# Rattus norvegicus Gulo L-gulonolactone oxidase

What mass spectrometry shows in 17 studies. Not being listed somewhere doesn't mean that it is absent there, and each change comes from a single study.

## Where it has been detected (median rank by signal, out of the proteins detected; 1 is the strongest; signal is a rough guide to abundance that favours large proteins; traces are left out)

* primary hepatocytes — #120 of 2200 (1 study)
* testis — #150 of 2900 (3 studies, 65 to 840)
* kidney — #150 of 2800 (2 studies, 74 to 230)
* spleen — #200 of 2600 (1 study)
* skeletal muscle — #160 of 1700 (1 study)
* lung — #250 of 2700 (1 study)
* liver — #290 of 3000 (14 studies, middle half 150 to 400)
* muscle — #730 of 1400 (1 study)

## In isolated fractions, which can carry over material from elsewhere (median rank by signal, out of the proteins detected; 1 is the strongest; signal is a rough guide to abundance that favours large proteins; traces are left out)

* liver, microsomes — #150 of 5400 (1 study)

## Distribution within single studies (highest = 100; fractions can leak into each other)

* kidney 100, brain 98, skeletal muscle 88, heart 87, down to lung 33

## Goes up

* doxorubicin vs saline — hearts of young Sprague-Dawley rats, males and females pooled — 1.8× (n=6)

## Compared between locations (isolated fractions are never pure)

* kidney vs lung — Rattus norvegicus — 3.2× higher (n=8, technical repeats)
* kidney vs liver — Rattus norvegicus — quantified only in liver (n=3)